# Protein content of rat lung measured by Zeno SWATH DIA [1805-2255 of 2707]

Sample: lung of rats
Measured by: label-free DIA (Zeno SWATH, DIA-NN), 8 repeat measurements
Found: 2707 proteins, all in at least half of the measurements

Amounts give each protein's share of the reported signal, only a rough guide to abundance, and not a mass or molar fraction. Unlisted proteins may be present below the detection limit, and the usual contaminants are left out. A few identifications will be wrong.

Nup54 (Nuclear pore complex protein Nup54): 40 ppm; Scly (Selenocysteine lyase): 40 ppm; Srsf9 (Serine/arginine-rich splicing factor 9): 40 ppm; Cfdp1 (Craniofacial development protein 1): 40 ppm; Smndc1 (Survival of motor neuron-related-splicing factor 30): 40 ppm; Dlgap3 (Disks large-associated protein 3): 40 ppm; Babam2 (BRISC and BRCA1-A complex member 2): 40 ppm; Rufy3 (Protein RUFY3): 40 ppm; Plrg1 (Pleiotropic regulator 1): 40 ppm; Fam136a (Protein FAM136A): 40 ppm; Ccdc90b (Coiled-coil domain-containing protein 90B, mitochondrial): 40 ppm; Gmppa (Mannose-1-phosphate guanylyltransferase regulatory subunit alpha): 40 ppm; Prkacb (cAMP-dependent protein kinase catalytic subunit beta): 40 ppm; Srprb (Signal recognition particle receptor subunit beta): 40 ppm; Lrp2 (Low-density lipoprotein receptor-related protein 2): 40 ppm; Fnbp1 (Formin-binding protein 1): 40 ppm; Prrc1 (Protein PRRC1): 40 ppm; Lmod1 (Leiomodin-1): 40 ppm; Pccb (Propionyl-CoA carboxylase beta chain, mitochondrial): 40 ppm; Rabggta (Geranylgeranyl transferase type-2 subunit alpha): 39 ppm; Magi3 (Membrane-associated guanylate kinase, WW and PDZ domain-containing protein 3): 39 ppm; Cpd (Carboxypeptidase D): 39 ppm; Bud31 (Protein BUD31 homolog): 39 ppm; Ina (Alpha-internexin): 39 ppm; Pspc1 (Paraspeckle component 1): 39 ppm; Retsat (All-trans-retinol 13,14-reductase): 39 ppm; Hspa13 (Heat shock 70 kDa protein 13): 39 ppm.
RT1-Ba (Rano class II histocompatibility antigen, B alpha chain): 39 ppm; Gde1 (Glycerophosphodiester phosphodiesterase 1): 39 ppm; Phf5a (PHD finger-like domain-containing protein 5A): 39 ppm; Setd3 (Actin-histidine N-methyltransferase): 39 ppm; Patj (InaD-like protein): 39 ppm; Vav1 (Proto-oncogene vav): 39 ppm; Arsb (Arylsulfatase B): 39 ppm; Naa11 (N-alpha-acetyltransferase 11): 39 ppm; Pld3 (5'-3' exonuclease PLD3): 39 ppm; Fam151a (Protein FAM151A): 39 ppm; Tiprl (TIP41-like protein): 39 ppm; Sqle (Squalene monooxygenase): 39 ppm; Tsc22d1 (TSC22 domain family protein 1): 39 ppm; Csnk1g3 (Casein kinase I isoform gamma-3): 39 ppm; Txnrd2 (Thioredoxin reductase 2, mitochondrial): 39 ppm; Sirt2 (NAD-dependent protein deacetylase sirtuin-2): 39 ppm; Nat1 (Arylamine N-acetyltransferase 1): 38 ppm; Memo1 (Protein MEMO1): 38 ppm; Timm8a (Mitochondrial import inner membrane translocase subunit Tim8 A): 38 ppm; Osbpl1a (Oxysterol-binding protein-related protein 1): 38 ppm; Macrod1 (ADP-ribose glycohydrolase MACROD1): 38 ppm; Caskin1 (Caskin-1): 38 ppm; Pbxip1 (Pre-B-cell leukemia transcription factor-interacting protein 1): 38 ppm; Casp3 (Caspase-3): 38 ppm; Isoc1 (Isochorismatase domain-containing protein 1): 38 ppm; Frmd8 (FERM domain-containing protein 8): 38 ppm; Kyat3 (Kynurenine--oxoglutarate transaminase 3): 38 ppm.
Sdc2 (Syndecan-2): 38 ppm; Pafah1b3 (Platelet-activating factor acetylhydrolase IB subunit alpha1): 38 ppm; Vps50 (Syndetin): 37 ppm; Wdr77 (Methylosome protein WDR77): 37 ppm; Copg2 (Coatomer subunit gamma-2): 37 ppm; Ripor1 (Rho family-interacting cell polarization regulator 1): 37 ppm; Cmbl (Carboxymethylenebutenolidase homolog): 37 ppm; Ogt (UDP-N-acetylglucosamine--peptide N-acetylglucosaminyltransferase 110 kDa subunit): 37 ppm; Emb (Embigin): 37 ppm; Fnta (Protein farnesyltransferase/geranylgeranyltransferase type-1 subunit alpha): 37 ppm; Ndrg3 (Protein NDRG3): 37 ppm; Dnajc10 (DnaJ homolog subfamily C member 10): 37 ppm; Pik3c3 (Phosphatidylinositol 3-kinase catalytic subunit type 3): 37 ppm; Nt5c3b (7-methylguanosine phosphate-specific 5'-nucleotidase): 37 ppm; Cyp51a1 (Lanosterol 14-alpha demethylase): 37 ppm; Rbm42 (RNA-binding protein 42): 37 ppm; Dab2ip (Disabled homolog 2-interacting protein): 37 ppm; Gulp1 (PTB domain-containing engulfment adapter protein 1): 37 ppm; Mybbp1a (Myb-binding protein 1A): 37 ppm; Dnajb6 (DnaJ homolog subfamily B member 6): 36 ppm; Tinagl1 (Tubulointerstitial nephritis antigen-like): 36 ppm; Cdc42ep2 (Cdc42 effector protein 2): 36 ppm; Fkbp8 (Peptidyl-prolyl cis-trans isomerase FKBP8): 36 ppm; Ppp4r1 (Serine/threonine-protein phosphatase 4 regulatory subunit 1): 36 ppm; Llgl1 (Lethal(2) giant larvae protein homolog 1): 36 ppm; Me1 (NADP-dependent malic enzyme): 36 ppm; Gmpr (GMP reductase 1): 36 ppm.
Dtnb (Dystrobrevin beta): 36 ppm; Ndrg1 (Protein NDRG1): 36 ppm; Eps8 (Epidermal growth factor receptor kinase substrate 8): 36 ppm; Mcts1 (Malignant T-cell-amplified sequence 1): 36 ppm; Slc12a4 (Solute carrier family 12 member 4): 36 ppm; Impdh1 (Inosine-5'-monophosphate dehydrogenase 1): 36 ppm; Pqbp1 (Polyglutamine-binding protein 1): 36 ppm; Metap2 (Methionine aminopeptidase 2): 36 ppm; Lamtor3 (Ragulator complex protein LAMTOR3): 36 ppm; Ddx39a (ATP-dependent RNA helicase DDX39A): 36 ppm; Bag5 (BAG family molecular chaperone regulator 5): 36 ppm; Myo5a (Unconventional myosin-Va): 36 ppm; Snx17 (Sorting nexin-17): 35 ppm; Nek7 (Serine/threonine-protein kinase Nek7): 35 ppm; Agps (Alkyldihydroxyacetonephosphate synthase, peroxisomal): 35 ppm; Armc10 (Armadillo repeat-containing protein 10): 35 ppm; Prph (Peripherin): 35 ppm; Fut11 (GDP-fucose protein O-fucosyltransferase 4): 35 ppm; Grk2 (Beta-adrenergic receptor kinase 1): 35 ppm; Nmral1 (NmrA-like family domain-containing protein 1): 35 ppm; Ntmt1 (N-terminal Xaa-Pro-Lys N-methyltransferase 1): 35 ppm; Cyp19a1 (Aromatase): 35 ppm; Tomm22 (Mitochondrial import receptor subunit TOM22 homolog): 35 ppm; Nup88 (Nuclear pore complex protein Nup88): 35 ppm; Ptpn9 (Tyrosine-protein phosphatase non-receptor type 9): 35 ppm; Nfs1 (Cysteine desulfurase): 35 ppm; Sod3 (Extracellular superoxide dismutase [Cu-Zn]): 35 ppm.
Ptp4a2 (Protein tyrosine phosphatase type IVA 2): 35 ppm; Ncbp1 (Nuclear cap-binding protein subunit 1): 35 ppm; Tfam (Transcription factor A, mitochondrial): 35 ppm; Bcl2l1 (Bcl-2-like protein 1): 35 ppm; Ppig (Peptidyl-prolyl cis-trans isomerase G): 35 ppm; Chdh (Choline dehydrogenase, mitochondrial): 35 ppm; Dcakd (Dephospho-CoA kinase domain-containing protein): 35 ppm; Mxra8 (Matrix remodeling-associated protein 8): 35 ppm; Eif2b3 (Translation initiation factor eIF2B subunit gamma): 35 ppm; Pals1 (Protein PALS1): 35 ppm; Nup62 (Nuclear pore glycoprotein p62): 35 ppm; Stam2 (Signal transducing adapter molecule 2): 35 ppm; Exoc2 (Exocyst complex component 2): 35 ppm; Tprkb (EKC/KEOPS complex subunit Tprkb): 35 ppm; Rwdd1 (RWD domain-containing protein 1): 35 ppm; Septin10 (Septin-10): 35 ppm; Nlrx1 (NLR family member X1): 34 ppm; Ctbp2 (C-terminal-binding protein 2): 34 ppm; Myo9b (Unconventional myosin-IXb): 34 ppm; Rbm10 (RNA-binding protein 10): 34 ppm; Cyb5b (Cytochrome b5 type B): 34 ppm; Trio (Triple functional domain protein): 34 ppm; Tomm34 (Mitochondrial import receptor subunit TOM34): 34 ppm; Mlycd (Malonyl-CoA decarboxylase, mitochondrial): 34 ppm; Enpp1 (Ectonucleotide pyrophosphatase/phosphodiesterase family member 1): 34 ppm; Pef1 (Peflin): 34 ppm; Nup98 (Nuclear pore complex protein Nup98-Nup96): 34 ppm.
Wdr5 (WD repeat-containing protein 5): 34 ppm; Oplah (5-oxoprolinase): 34 ppm; Bcar1 (Breast cancer anti-estrogen resistance protein 1): 34 ppm; Hacl1 (2-hydroxyacyl-CoA lyase 1): 34 ppm; Pter (N-acetyltaurine hydrolase): 34 ppm; Arhgef6 (Rho guanine nucleotide exchange factor 6): 34 ppm; Hsd17b8 ((3R)-3-hydroxyacyl-CoA dehydrogenase): 34 ppm; Mark2 (Serine/threonine-protein kinase MARK2): 34 ppm; Nrp1 (Neuropilin-1): 34 ppm; Rnmt (mRNA cap guanine-N(7) methyltransferase): 34 ppm; Prp4k (Serine/threonine-protein kinase PRP4 homolog): 34 ppm; Ik (Protein Red): 33 ppm; Prune1 (Exopolyphosphatase PRUNE1): 33 ppm; Recql (ATP-dependent DNA helicase Q1): 33 ppm; Raver1 (Ribonucleoprotein PTB-binding 1): 33 ppm; Golim4 (Golgi integral membrane protein 4): 33 ppm; Rab3a (Ras-related protein Rab-3A): 33 ppm; Zwint (Outer kinetochore KNL1 complex subunit ZWINT): 33 ppm; D2hgdh (D-2-hydroxyglutarate dehydrogenase, mitochondrial): 33 ppm; Add2 (Beta-adducin): 33 ppm; Magt1 (Dolichyl-diphosphooligosaccharide--protein glycosyltransferase subunit MAGT1): 33 ppm; Ndufa5 (NADH dehydrogenase [ubiquinone] 1 alpha subcomplex subunit 5): 33 ppm; Gja1 (Gap junction alpha-1 protein): 33 ppm; Eif2ak2 (Interferon-induced, double-stranded RNA-activated protein kinase): 33 ppm; Scoc (Short coiled-coil protein): 33 ppm; Ccdc91 (Coiled-coil domain-containing protein 91): 33 ppm; Prkcb (Protein kinase C beta type): 33 ppm.
C8b (Complement component C8 beta chain): 33 ppm; Alox15 (Polyunsaturated fatty acid lipoxygenase ALOX15): 33 ppm; Cask (Peripheral plasma membrane protein CASK): 33 ppm; Ctps2 (CTP synthase 2): 33 ppm; Atad3a (ATPase family AAA domain-containing protein 3A): 33 ppm; Dad1 (Dolichyl-diphosphooligosaccharide--protein glycosyltransferase subunit DAD1): 33 ppm; Gstk1 (Glutathione S-transferase kappa 1): 32 ppm; Scyl1 (N-terminal kinase-like protein): 32 ppm; Chia (Acidic mammalian chitinase): 32 ppm; Gipc1 (PDZ domain-containing protein GIPC1): 32 ppm; Acox1 (Peroxisomal acyl-coenzyme A oxidase 1): 32 ppm; Flrt3 (Leucine-rich repeat transmembrane protein FLRT3): 32 ppm; Rab29 (Ras-related protein Rab-7L1): 32 ppm; Gnl1 (Guanine nucleotide-binding protein-like 1): 32 ppm; Gpx2 (Glutathione peroxidase 2): 32 ppm; Fdxr (NADPH:adrenodoxin oxidoreductase, mitochondrial): 32 ppm; Dbn1 (Drebrin): 32 ppm; Asap1 (Arf-GAP with SH3 domain, ANK repeat and PH domain-containing protein 1): 32 ppm; Sh3glb2 (Endophilin-B2): 32 ppm; Chtop (Chromatin target of PRMT1 protein): 32 ppm; Thoc6 (THO complex subunit 6 homolog): 32 ppm; Rilpl1 (RILP-like protein 1): 32 ppm; Trpv2 (Transient receptor potential cation channel subfamily V member 2): 32 ppm; Pi4k2a (Phosphatidylinositol 4-kinase type 2-alpha): 32 ppm; Ptgs1 (Prostaglandin G/H synthase 1): 31 ppm; Amph (Amphiphysin): 31 ppm; Itsn1 (Intersectin-1): 31 ppm.
Lhpp (Phospholysine phosphohistidine inorganic pyrophosphate phosphatase): 31 ppm; Dhrs4 (Dehydrogenase/reductase SDR family member 4): 31 ppm; Prkce (Protein kinase C epsilon type): 31 ppm; Plcb1 (1-phosphatidylinositol 4,5-bisphosphate phosphodiesterase beta-1): 31 ppm; Ddx25 (ATP-dependent RNA helicase DDX25): 31 ppm; Tmem214 (Transmembrane protein 214): 31 ppm; Ngly1 (Peptide-N(4)-(N-acetyl-beta-glucosaminyl)asparagine amidase): 31 ppm; Ifi30 (Gamma-interferon-inducible lysosomal thiol reductase): 31 ppm; Rabggtb (Geranylgeranyl transferase type-2 subunit beta): 31 ppm; Dhfr (Dihydrofolate reductase): 31 ppm; Synj1 (Synaptojanin-1): 31 ppm; Igbp1 (Immunoglobulin-binding protein 1): 31 ppm; GLTP (Glycolipid transfer protein): 31 ppm; Dhrs7b (Dehydrogenase/reductase SDR family member 7B): 31 ppm; Eif2b5 (Translation initiation factor eIF2B subunit epsilon): 30 ppm; Commd5 (COMM domain-containing protein 5): 30 ppm; Vps52 (Vacuolar protein sorting-associated protein 52 homolog): 30 ppm; Taok3 (Serine/threonine-protein kinase TAO3): 30 ppm; Pycr3 (Pyrroline-5-carboxylate reductase 3): 30 ppm; Usp46 (Ubiquitin carboxyl-terminal hydrolase 46): 30 ppm; Rab3gap2 (Rab3 GTPase-activating protein non-catalytic subunit): 30 ppm; Myg1 (MYG1 exonuclease): 30 ppm; Mfn2 (Mitofusin-2): 30 ppm; Ppat (Amidophosphoribosyltransferase): 30 ppm; Dnah1 (Dynein axonemal heavy chain 1): 30 ppm; Prkca (Protein kinase C alpha type): 30 ppm; Rasa3 (Ras GTPase-activating protein 3): 30 ppm.
Bsn (Protein bassoon): 30 ppm; Golga7 (Golgin subfamily A member 7): 30 ppm; Dapk3 (Death-associated protein kinase 3): 30 ppm; Snap29 (Synaptosomal-associated protein 29): 30 ppm; Cpb2 (Carboxypeptidase B2): 30 ppm; Sart1 (U4/U6.U5 tri-snRNP-associated protein 1): 30 ppm; Hibch (3-hydroxyisobutyryl-CoA hydrolase, mitochondrial): 30 ppm; Pofut1 (GDP-fucose protein O-fucosyltransferase 1): 30 ppm; Slc25a18 (Mitochondrial glutamate carrier 2): 30 ppm; Araf (Serine/threonine-protein kinase A-Raf): 30 ppm; Pik3r4 (Phosphoinositide 3-kinase regulatory subunit 4): 30 ppm; Agpat4 (1-acyl-sn-glycerol-3-phosphate acyltransferase delta): 30 ppm; Timm9 (Mitochondrial import inner membrane translocase subunit Tim9): 30 ppm; Pdp1 ([Pyruvate dehydrogenase [acetyl-transferring]]-phosphatase 1, mitochondrial): 30 ppm; Rasa1 (Ras GTPase-activating protein 1): 30 ppm; Dr1 (Protein Dr1): 30 ppm; Csnk1d (Casein kinase I isoform delta): 29 ppm; Ier3ip1 (Immediate early response 3-interacting protein 1): 29 ppm; Ubl4a (Ubiquitin-like protein 4A): 29 ppm; Slc30a1 (Proton-coupled zinc antiporter SLC30A1): 29 ppm; Nefm (Neurofilament medium polypeptide): 29 ppm; Acvrl1 (Activin receptor type-1-like): 29 ppm; Pag1 (Phosphoprotein associated with glycosphingolipid-enriched microdomains 1): 29 ppm; Ptgfrn (Prostaglandin F2 receptor negative regulator): 29 ppm; Pds5a (Sister chromatid cohesion protein PDS5 homolog A): 29 ppm; Pfkfb1 (6-phosphofructo-2-kinase/fructose-2,6-bisphosphatase 1): 29 ppm; Emc10 (ER membrane protein complex subunit 10): 29 ppm.
Brcc3 (Lys-63-specific deubiquitinase BRCC36): 29 ppm; Pmpcb (Mitochondrial-processing peptidase subunit beta): 29 ppm; Ptpra (Receptor-type tyrosine-protein phosphatase alpha): 29 ppm; Golga2 (Golgin subfamily A member 2): 29 ppm; Folh1 (Glutamate carboxypeptidase 2): 29 ppm; Ppfia3 (Liprin-alpha-3): 29 ppm; Gtf2b (Transcription initiation factor IIB): 29 ppm; Lactb2 (Endoribonuclease LACTB2): 29 ppm; Nae1 (NEDD8-activating enzyme E1 regulatory subunit): 29 ppm; Ptk2b (Protein-tyrosine kinase 2-beta): 29 ppm; Plbd1 (Phospholipase B-like 1): 29 ppm; Mta1 (Metastasis-associated protein MTA1): 29 ppm; Ctbs (Di-N-acetylchitobiase): 28 ppm; Becn1 (Beclin-1): 28 ppm; Cd1d (Antigen-presenting glycoprotein CD1d): 28 ppm; Aox1 (Aldehyde oxidase 1): 28 ppm; Ube4a (Ubiquitin conjugation factor E4 A): 28 ppm; Fbp1 (Fructose-1,6-bisphosphatase 1): 28 ppm; Arfgef2 (Brefeldin A-inhibited guanine nucleotide-exchange protein 2): 28 ppm; Pbld (Phenazine biosynthesis-like domain-containing protein): 28 ppm; Acad11 (Acyl-CoA dehydrogenase family member 11): 28 ppm; Phactr1 (Phosphatase and actin regulator 1): 28 ppm; Asrgl1 (Isoaspartyl peptidase/L-asparaginase): 28 ppm; Hk2 (Hexokinase-2): 28 ppm; Idi1 (Isopentenyl-diphosphate Delta-isomerase 1): 28 ppm; Gk (Glycerol kinase): 28 ppm; Prkd2 (Serine/threonine-protein kinase D2): 28 ppm.
Stx17 (Syntaxin-17): 28 ppm; Ndufv3 (NADH dehydrogenase [ubiquinone] flavoprotein 3, mitochondrial): 28 ppm; Dpysl5 (Dihydropyrimidinase-related protein 5): 28 ppm; Ciao1 (Probable cytosolic iron-sulfur protein assembly protein CIAO1): 28 ppm; Acox3 (Peroxisomal acyl-coenzyme A oxidase 3): 28 ppm; Irf2bpl (Probable E3 ubiquitin-protein ligase IRF2BPL): 28 ppm; Cyth3 (Cytohesin-3): 28 ppm; Gsk3a (Glycogen synthase kinase-3 alpha): 27 ppm; Clip2 (CAP-Gly domain-containing linker protein 2): 27 ppm; Mtor (Serine/threonine-protein kinase mTOR): 27 ppm; Luzp1 (Leucine zipper protein 1): 27 ppm; Thnsl2 (Threonine synthase-like 2): 27 ppm; Shtn1 (Shootin-1): 27 ppm; Tor1aip2 (Torsin-1A-interacting protein 2): 27 ppm; Chp1 (Calcineurin B homologous protein 1): 27 ppm; Erc1 (ELKS/Rab6-interacting/CAST family member 1): 27 ppm; Tsnax (Translin-associated protein X): 27 ppm; Zc3h15 (Zinc finger CCCH domain-containing protein 15): 27 ppm; Nup155 (Nuclear pore complex protein Nup155): 27 ppm; Mtmr12 (Myotubularin-related protein 12): 27 ppm; Rabep2 (Rab GTPase-binding effector protein 2): 27 ppm; Tpmt (Thiopurine S-methyltransferase): 27 ppm; Mtmr6 (Phosphatidylinositol-3,5-bisphosphate 3-phosphatase MTMR6): 27 ppm; Pcyt2 (Ethanolamine-phosphate cytidylyltransferase): 27 ppm; Prps2 (Ribose-phosphate pyrophosphokinase 2): 27 ppm; Baiap2 (BAR/IMD domain-containing adapter protein 2): 27 ppm; Cybc1 (Cytochrome b-245 chaperone 1): 26 ppm.
Naa25 (N-alpha-acetyltransferase 25, NatB auxiliary subunit): 26 ppm; Kyat1 (Kynurenine--oxoglutarate transaminase 1): 26 ppm; Bckdhb (2-oxoisovalerate dehydrogenase subunit beta, mitochondrial): 26 ppm; Cuta (Protein CutA): 26 ppm; Prkab1 (5'-AMP-activated protein kinase subunit beta-1): 26 ppm; Acbd6 (Acyl-CoA-binding domain-containing protein 6): 26 ppm; Mrpl14 (Large ribosomal subunit protein uL14m): 26 ppm; Ptpre (Receptor-type tyrosine-protein phosphatase epsilon): 26 ppm; Fads1 (Acyl-CoA (8-3)-desaturase): 26 ppm; Elp2 (Elongator complex protein 2): 26 ppm; Smarce1 (SWI/SNF-related matrix-associated actin-dependent regulator of chromatin subfamily E member 1): 26 ppm; Uqcc2 (Ubiquinol-cytochrome-c reductase complex assembly factor 2): 26 ppm; Sbno1 (Protein strawberry notch homolog 1): 26 ppm; Vcan (Versican core protein): 26 ppm; Clns1a (Methylosome subunit pICln): 26 ppm; Avil (Advillin): 26 ppm; Eif2s3y (Eukaryotic translation initiation factor 2 subunit 3, Y-linked): 26 ppm; Kcna2 (Potassium voltage-gated channel subfamily A member 2): 26 ppm; Dhtkd1 (2-oxoadipate dehydrogenase complex component E1): 26 ppm; Pklr (Pyruvate kinase PKLR): 26 ppm; Hdgfl2 (Hepatoma-derived growth factor-related protein 2): 26 ppm; Stoml2 (Stomatin-like protein 2, mitochondrial): 26 ppm; Dhcr7 (7-dehydrocholesterol reductase): 26 ppm; Igfals (Insulin-like growth factor-binding protein complex acid labile subunit): 26 ppm; Fam98a (Protein FAM98A): 25 ppm; Abr (Active breakpoint cluster region-related protein): 25 ppm; Stmn2 (Stathmin-2): 25 ppm.
Crtc2 (CREB-regulated transcription coactivator 2): 25 ppm; Sel1l (Protein sel-1 homolog 1): 25 ppm; Lztfl1 (Leucine zipper transcription factor-like protein 1): 25 ppm; Pex19 (Peroxisomal biogenesis factor 19): 25 ppm; Plek (Pleckstrin): 25 ppm; Ilkap (Integrin-linked kinase-associated serine/threonine phosphatase 2C): 25 ppm; Ncbp2 (Nuclear cap-binding protein subunit 2): 25 ppm; Scrn2 (Secernin-2): 25 ppm; Wdr44 (WD repeat-containing protein 44): 25 ppm; Prkci (Protein kinase C iota type): 25 ppm; Akap13 (A-kinase anchor protein 13): 25 ppm; Bckdk (Branched-chain alpha-ketoacid dehydrogenase kinase): 25 ppm; Srgap2 (SLIT-ROBO Rho GTPase-activating protein 2): 25 ppm; Ptpn1 (Tyrosine-protein phosphatase non-receptor type 1): 25 ppm; Cpt1b (Carnitine O-palmitoyltransferase 1, muscle isoform): 25 ppm; Slc12a1 (Solute carrier family 12 member 1): 25 ppm; Atg7 (Ubiquitin-like modifier-activating enzyme ATG7): 25 ppm; Rab4a (Ras-related protein Rab-4A): 24 ppm; Unc13d (Protein unc-13 homolog D): 24 ppm; Ppp4c (Serine/threonine-protein phosphatase 4 catalytic subunit): 24 ppm; Slc4a2 (Anion exchange protein 2): 24 ppm; Stx5 (Syntaxin-5): 24 ppm; Pgam5 (Serine/threonine-protein phosphatase PGAM5, mitochondrial): 24 ppm; Slc12a9 (Solute carrier family 12 member 9): 24 ppm; Thtpa (Thiamine-triphosphatase): 24 ppm; Syk (Tyrosine-protein kinase SYK): 24 ppm; Capn5 (Calpain-5): 24 ppm.
Il1rap (Interleukin-1 receptor accessory protein): 24 ppm; Vps35l (VPS35 endosomal protein-sorting factor-like): 24 ppm; Trip12 (E3 ubiquitin-protein ligase TRIP12): 24 ppm; Tgfbr2 (TGF-beta receptor type-2): 24 ppm; Ogfr (Opioid growth factor receptor): 24 ppm; Exosc9 (Exosome complex component RRP45): 24 ppm; F10 (Coagulation factor X): 24 ppm; Gosr2 (Golgi SNAP receptor complex member 2): 24 ppm; Ric8a (Chaperone Ric-8A): 23 ppm; Sirt5 (NAD-dependent protein deacylase sirtuin-5, mitochondrial): 23 ppm; Acadsb (Short/branched chain specific acyl-CoA dehydrogenase, mitochondrial): 23 ppm; Golga5 (Golgin subfamily A member 5): 23 ppm; Gsta6 (Glutathione S-transferase A6): 23 ppm; Zfr (Zinc finger RNA-binding protein): 23 ppm; Sdf4 (45 kDa calcium-binding protein): 23 ppm; Sde2 (UBL fusion protein SDE2): 23 ppm; Ppm1h (Protein phosphatase 1H): 23 ppm; Ralgapb (Ral GTPase-activating protein subunit beta): 23 ppm; Efemp1 (EGF-containing fibulin-like extracellular matrix protein 1): 23 ppm; Dync2h1 (Cytoplasmic dynein 2 heavy chain 1): 23 ppm; Eif2b2 (Translation initiation factor eIF2B subunit beta): 23 ppm; Lipe (Hormone-sensitive lipase): 23 ppm; Zc3hav1 (Zinc finger CCCH-type antiviral protein 1): 23 ppm; Gipc2 (PDZ domain-containing protein GIPC2): 23 ppm; Pdpk1 (3-phosphoinositide-dependent protein kinase 1): 23 ppm; Sfxn1 (Sideroflexin-1): 23 ppm; Abhd16a (Phosphatidylserine lipase ABHD16A): 23 ppm.
Clpx (ATP-dependent clpX-like chaperone, mitochondrial): 23 ppm; Txnip (Thioredoxin-interacting protein): 23 ppm; Tpsab1 (Tryptase): 23 ppm; Chid1 (Chitinase domain-containing protein 1): 23 ppm; Jpt1 (Jupiter microtubule associated homolog 1): 23 ppm; Cd151 (CD151 antigen): 23 ppm; Pip4k2c (Phosphatidylinositol 5-phosphate 4-kinase type-2 gamma): 23 ppm; Dmgdh (Dimethylglycine dehydrogenase, mitochondrial): 22 ppm; Dpyd (Dihydropyrimidine dehydrogenase [NADP(+)]): 22 ppm; Dut (Deoxyuridine 5'-triphosphate nucleotidohydrolase): 22 ppm; Tbcel (Tubulin-specific chaperone cofactor E-like protein): 22 ppm; Shroom2 (Protein Shroom2): 22 ppm; Cyp27a1 (Sterol 26-hydroxylase, mitochondrial): 22 ppm; Nup107 (Nuclear pore complex protein Nup107): 22 ppm; Snapin (SNARE-associated protein Snapin): 22 ppm; Babam1 (BRISC and BRCA1-A complex member 1): 22 ppm; Wipi2 (WD repeat domain phosphoinositide-interacting protein 2): 22 ppm; Limd2 (LIM domain-containing protein 2): 22 ppm; Nubp2 (Cytosolic Fe-S cluster assembly factor NUBP2): 22 ppm; Bdh2 (Dehydrogenase/reductase SDR family member 6): 22 ppm; Commd3 (COMM domain-containing protein 3): 22 ppm; Dcaf8 (DDB1- and CUL4-associated factor 8): 22 ppm; Nsdhl (Sterol-4-alpha-carboxylate 3-dehydrogenase, decarboxylating): 22 ppm; Gys1 (Glycogen [starch] synthase, muscle): 22 ppm; Rmdn3 (Regulator of microtubule dynamics protein 3): 22 ppm; Stx8 (Syntaxin-8): 22 ppm; Mapk9 (Mitogen-activated protein kinase 9): 22 ppm.
Nup153 (Nuclear pore complex protein Nup153): 22 ppm; Galns (N-acetylgalactosamine-6-sulfatase): 22 ppm; Stk3 (Serine/threonine-protein kinase 3): 22 ppm; Hsdl1 (Inactive hydroxysteroid dehydrogenase-like protein 1): 21 ppm; Nfyc (Nuclear transcription factor Y subunit gamma): 21 ppm; Sh3gl2 (Endophilin-A1): 21 ppm; Wdr26 (WD repeat-containing protein 26): 21 ppm; Vps33a (Vacuolar protein sorting-associated protein 33A): 21 ppm; Rabep1 (Rab GTPase-binding effector protein 1): 21 ppm; Fip1l1 (Pre-mRNA 3'-end-processing factor FIP1): 21 ppm; Gtpbp4 (GTP-binding protein 4): 21 ppm; Nptxr (Neuronal pentraxin receptor): 21 ppm; Numbl (Numb-like protein): 21 ppm; Nisch (Nischarin): 21 ppm; Btd (Biotinidase): 21 ppm; Rab28 (Ras-related protein Rab-28): 21 ppm; Trappc2l (Trafficking protein particle complex subunit 2-like protein): 21 ppm; Epcam (Epithelial cell adhesion molecule): 21 ppm; Fbxl20 (F-box/LRR-repeat protein 20): 21 ppm; Bpnt2 (Golgi-resident adenosine 3',5'-bisphosphate 3'-phosphatase): 21 ppm; Rbm22 (Pre-mRNA-splicing factor RBM22): 21 ppm; Nup50 (Nuclear pore complex protein Nup50): 21 ppm; Wdr18 (WD repeat-containing protein 18): 21 ppm; Fam234a (Protein FAM234A): 21 ppm; Rnf2 (E3 ubiquitin-protein ligase RING2): 21 ppm; Cntn4 (Contactin-4): 21 ppm; Nadk2 (NAD kinase 2, mitochondrial): 21 ppm.
Ephb1 (Ephrin type-B receptor 1): 21 ppm; Renbp (N-acylglucosamine 2-epimerase): 21 ppm; Faf1 (FAS-associated factor 1): 21 ppm; Actl6b (Actin-like protein 6B): 21 ppm; Pdlim4 (PDZ and LIM domain protein 4): 21 ppm; Pdk1 ([Pyruvate dehydrogenase (acetyl-transferring)] kinase isozyme 1, mitochondrial): 21 ppm; Appl2 (DCC-interacting protein 13-beta): 21 ppm; Acp2 (Lysosomal acid phosphatase): 20 ppm; Carm1 (Histone-arginine methyltransferase CARM1): 20 ppm; Shc3 (SHC-transforming protein 3): 20 ppm; Gnb5 (Guanine nucleotide-binding protein subunit beta-5): 20 ppm; Clcc1 (Chloride channel CLIC-like protein 1): 20 ppm; Cog6 (Conserved oligomeric Golgi complex subunit 6): 20 ppm; Ca8 (Carbonic anhydrase-related protein): 20 ppm; Sh3bp1 (SH3 domain-binding protein 1): 20 ppm; Ctss (Cathepsin S): 20 ppm; Mical1 ([F-actin]-monooxygenase MICAL1): 20 ppm; Pycr2 (Pyrroline-5-carboxylate reductase 2): 20 ppm; Gamt (Guanidinoacetate N-methyltransferase): 20 ppm.